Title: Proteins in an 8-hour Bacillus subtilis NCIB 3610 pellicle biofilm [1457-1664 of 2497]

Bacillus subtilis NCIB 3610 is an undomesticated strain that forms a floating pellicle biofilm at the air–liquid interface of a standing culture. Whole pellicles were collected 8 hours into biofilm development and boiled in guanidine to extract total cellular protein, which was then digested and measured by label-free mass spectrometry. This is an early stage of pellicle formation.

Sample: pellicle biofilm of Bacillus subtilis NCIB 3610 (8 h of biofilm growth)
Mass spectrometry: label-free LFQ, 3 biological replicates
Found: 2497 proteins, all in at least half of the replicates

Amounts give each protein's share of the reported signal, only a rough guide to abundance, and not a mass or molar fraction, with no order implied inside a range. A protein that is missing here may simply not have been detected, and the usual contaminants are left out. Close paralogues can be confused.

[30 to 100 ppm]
acpK – Polyketide biosynthesis acyl-carrier-protein AcpK
bglA – Aryl-phospho-beta-D-glucosidase BglA
birA – Bifunctional ligase/repressor BirA
cca – CCA-adding enzyme
coaD – Phosphopantetheine adenylyltransferase
cobB – NAD-dependent protein deacetylase
comN – Post-transcriptional regulator ComN
D – Immunity protein
defA – Peptide deformylase 1
dnaC – Replicative DNA helicase DnaC
dnaE – DNA polymerase III subunit alpha
fadN – Probable 3-hydroxyacyl-CoA dehydrogenase
fapR – Transcription factor FapR
flhF – Flagellar biosynthesis protein FlhF
fliW – Flagellar assembly factor FliW
glcT – PtsGHI operon antiterminator
gmuR – HTH-type transcriptional regulator GmuR
hrcA – Heat-inducible transcription repressor HrcA
iolC – 5-dehydro-2-deoxygluconokinase
iscS2 – Putative cysteine desulfurase IscS 2
liaH – Protein LiaH
lrpC – HTH-type transcriptional regulator LrpC
lutR – HTH-type transcriptional regulator LutR
lytA – Membrane-bound protein LytA
manP – PTS system mannose-specific EIIBCA component
mhqR – HTH-type transcriptional regulator MhqR
mnmM – tRNA (mnm(5)s(2)U34)-methyltransferase
moaE – Molybdopterin synthase catalytic subunit
mscL – Large-conductance mechanosensitive channel
nagB – Glucosamine-6-phosphate deaminase 1
nsrR – HTH-type transcriptional regulator NsrR
padR – Negative transcriptional regulator PadR
pgdS – Gamma-DL-glutamyl hydrolase
pstB2 – Phosphate import ATP-binding protein PstB 2
pucG – (S)-ureidoglycine--glyoxylate transaminase
queE – 7-carboxy-7-deazaguanine synthase
rlbA – Probable ribosome maturation protein RlbA
rnhB – Ribonuclease HII
rnhC – Ribonuclease HIII
rocG – Catabolic NAD-specific glutamate dehydrogenase RocG
rpoZ – DNA-directed RNA polymerase subunit omega
rsbQ – Sigma factor SigB regulation protein RsbQ
ruvB – Holliday junction branch migration complex subunit RuvB
thyA2 – Thymidylate synthase 2
ung – Uracil-DNA glycosylase
ycdG – Probable oligo-1,6-glucosidase 2
ycgE – Uncharacterized HTH-type transcriptional regulator YcgE
ycxD – Uncharacterized HTH-type transcriptional regulator YcxD
yddM – Uncharacterized protein YddM
ydeM – Uncharacterized protein YdeM
ydeN – Putative hydrolase YdeN
ydhC – Uncharacterized HTH-type transcriptional regulator YdhC
ydjP – AB hydrolase superfamily protein YdjP
yfhF – Epimerase family protein YfhF
yfiR – Uncharacterized HTH-type transcriptional regulator YfiR
yfmF – Fe(3+)-citrate import ATP-binding protein YfmF
yhbJ – Putative efflux system component YhbJ
yjcQ – Uncharacterized protein YjcQ
ylbC – Uncharacterized membrane protein YlbC
ymfK – Uncharacterized protein YmfK
yoaA – Uncharacterized N-acetyltransferase YoaA
yonI – SPbeta prophage-derived uncharacterized protein YonI
yopC – Putative toxin YopC
yopJ – SPbeta prophage-derived uncharacterized protein YopJ
ypjD – Uncharacterized protein YpjD
yqbC – Uncharacterized protein YqbC
yqgN – Uncharacterized protein YqgN
yqjZ – Uncharacterized protein YqjZ
yrhE – Putative formate dehydrogenase YrhE
yrhO – Uncharacterized protein YrhO
yrrB – TPR repeat-containing protein YrrB
yszB – UPF0735 ACT domain-containing protein YszB
yurR – Uncharacterized oxidoreductase YurR
yusF – Uncharacterized protein YusF
yuxO – Putative esterase ComA2
yuzD – Putative disulfide oxidoreductase YuzD
ywjB – Uncharacterized protein YwjB
ywqD – Tyrosine-protein kinase YwqD
ywqF – UDP-glucose 6-dehydrogenase YwqF
yxaI – Uncharacterized protein YxaI
yxbD – Uncharacterized protein YxbD
yxiF – Uncharacterized protein YxiF
yxjI – Uncharacterized protein YxjI
yycH – Two-component system WalR/WalK regulatory protein YycH
yycR – Glutathione-independent formaldehyde dehydrogenase

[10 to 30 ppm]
acoB – Acetoin:2,6-dichlorophenolindophenol oxidoreductase subunit beta
appC – Oligopeptide transport system permease protein AppC
araR – Arabinose metabolism transcriptional repressor
argR – Arginine repressor
bmrU – Putative lipid kinase BmrU
bshB1 – N-acetyl-alpha-D-glucosaminyl L-malate deacetylase 1
ccdB – Protein CcdB
cheC – CheY-P phosphatase CheC
comEB – ComE operon protein 2
comP – Sensor histidine kinase ComP
csbC – Probable metabolite transport protein CsbC
csbD – Stress response protein CsbD
cwlO – Peptidoglycan DL-endopeptidase CwlO
divIB – Cell division protein DivIB
dus1 – Probable tRNA-dihydrouridine synthase 1
fni – Isopentenyl-diphosphate delta-isomerase
gabT – Probable 4-aminobutyrate aminotransferase
glvR – HTH-type transcriptional regulator GlvR
kduD – 2-dehydro-3-deoxy-D-gluconate 5-dehydrogenase
kinA – Sporulation kinase A
lgt – Phosphatidylglycerol--prolipoprotein diacylglyceryl transferase
lipL – Octanoyl-[GcvH]:protein N-octanoyltransferase
lytD – Beta-N-acetylglucosaminidase
maf – dTTP/UTP pyrophosphatase
mdtP – Multidrug transporter protein MdtP
mdtR – HTH-type transcriptional repressor MdtR
menE – 2-succinylbenzoate--CoA ligase
mgsR – Regulatory protein MgsR
mhqO – Putative ring-cleaving dioxygenase MhqO
miaA – tRNA dimethylallyltransferase
moaC – Cyclic pyranopterin monophosphate synthase
mrnC – Mini-ribonuclease 3
mutL – DNA mismatch repair protein MutL
nagP – PTS system N-acetylglucosamine-specific EIICB component
nap – Uncharacterized carboxylesterase nap
nin – DNA-entry nuclease inhibitor
ntdC – Glucose-6-phosphate 3-dehydrogenase
ogt – Methylated-DNA--protein-cysteine methyltransferase, constitutive
opuAB – Glycine betaine transport system permease protein OpuAB
paiB – Protease synthase and sporulation protein PAI 2
pksF – Polyketide biosynthesis malonyl-ACP decarboxylase PksF
proG – Pyrroline-5-carboxylate reductase 3
putR – Proline-responsive transcriptional activator PutR
pyrP – Uracil permease
rapG – Regulatory protein RapG
rapJ – Response regulator aspartate phosphatase J
RBAM_031990 – Nucleotide-binding protein RBAM_031990
recF – DNA replication and repair protein RecF
recQ – ATP-dependent DNA helicase RecQ
resB – Cytochrome c biogenesis protein ResB
rocR – Transcriptional activator RocR
rpsN2 – Small ribosomal subunit protein uS14A
rsbRD – RsbT co-antagonist protein RsbRD
rsiX – Anti-sigma-X factor RsiX
rsmI – Ribosomal RNA small subunit methyltransferase I
rtp – Replication termination protein
sbcD – Nuclease SbcCD subunit D
scpB – Segregation and condensation protein B
sdpA – Sporulation-delaying protein SdpA
secG – Probable protein-export membrane protein SecG
sipP – Signal peptidase I P
spo0B – Sporulation initiation phosphotransferase B
spoIIAB – Anti-sigma F factor
ssuC – Putative aliphatic sulfonates transport permease protein SsuC
tagB – Teichoic acid glycerol-phosphate primase
thiL – Thiamine-monophosphate kinase
thiM – Hydroxyethylthiazole kinase
tmcAL – tRNA(Met) cytidine acetate ligase
tseB – Probable cell wall elongation regulator TseB
yabB – Probable RNA methyltransferase YabB
ybfF – Uncharacterized protein YbfF
yclJ – Uncharacterized transcriptional regulatory protein YclJ
yclP – Petrobactin import ATP-binding protein YclP
ydbA – Uncharacterized protein YdbA
ydbB – Uncharacterized protein YdbB
ydbS – UPF0699 transmembrane protein YdbS
yddJ – Uncharacterized protein YddJ
ydeS – Uncharacterized HTH-type transcriptional regulator YdeS
ydhI – Uncharacterized protein YdhI
yezE – Uncharacterized HTH-type transcriptional regulator YezE
yfhO – Uncharacterized protein YfhO
yfiT – Putative metal-dependent hydrolase YfiT
yfjP – Putative DNA-3-methyladenine glycosylase YfjP
yfjT – Uncharacterized protein YfjT
yhcB – Uncharacterized protein YhcB
yhcR – Endonuclease YhcR
yhjA – Uncharacterized protein YhjA
yhjG – Uncharacterized aromatic compound monooxygenase YhjG
yjbI – Group 2 truncated hemoglobin YjbI
yjcK – Probable N-acetyltransferase YjcK
yjcS – Uncharacterized protein YjcS
ykfB – L-Ala-D/L-Glu epimerase
yknY – Uncharacterized ABC transporter ATP-binding protein YknY
ykoM – Uncharacterized HTH-type transcriptional regulator YkoM
ykuV – Thiol-disulfide oxidoreductase YkuV
ylmD – Purine nucleoside phosphorylase YlmD
ylmG – Uncharacterized membrane protein YlmG
yojO – Uncharacterized protein YojO
yokL – SPbeta prophage-derived uncharacterized N-acetyltransferase YokL
yomK – SPbeta prophage-derived uncharacterized protein YomK
yopA – SPbeta prophage-derived uncharacterized protein YopA
yoxC – Uncharacterized protein YoxC
ypbS – Uncharacterized protein YpbS
ypiF – Uncharacterized protein YpiF
yppE – Uncharacterized protein YppE
yqkB – Uncharacterized protein YqkB
yrvJ – Putative N-acetylmuramoyl-L-alanine amidase YrvJ
ytkK – Putative oxidoreductase YtkK
ytlP – RNA 2',3'-cyclic phosphodiesterase
ytpB – Tetraprenyl-beta-curcumene synthase
ytrP – Uncharacterized protein YtrP
yuaI – Uncharacterized N-acetyltransferase YuaI
yubF – Uncharacterized membrane protein YubF
yusU – Uncharacterized protein YusU
yusZ – Uncharacterized oxidoreductase YusZ
yvcP – Uncharacterized transcriptional regulatory protein YvcP
yvdT – Uncharacterized HTH-type transcriptional regulator YvdT
ywgA – Uncharacterized protein YwgA
ywqC – Probable capsular polysaccharide biosynthesis protein YwqC
ywzC – UPF0741 protein YwzC
yxaB – General stress protein 30
yxbG – Uncharacterized oxidoreductase YxbG
zosA – Zinc-transporting ATPase